== Macaca fascicularis ERMP1, Endoplasmic reticulum metallopeptidase 1 [A0A2K5UDW2] ==

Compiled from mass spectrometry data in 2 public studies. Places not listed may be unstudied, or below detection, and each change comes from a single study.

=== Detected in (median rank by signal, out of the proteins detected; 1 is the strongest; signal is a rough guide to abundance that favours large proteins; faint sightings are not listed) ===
• spinal cord; no. 2600 of 5200 (1 study)
• cerebral cortex; no. 2700 of 5300 (1 study)
• liver; no. 2500 of 4300 (1 study)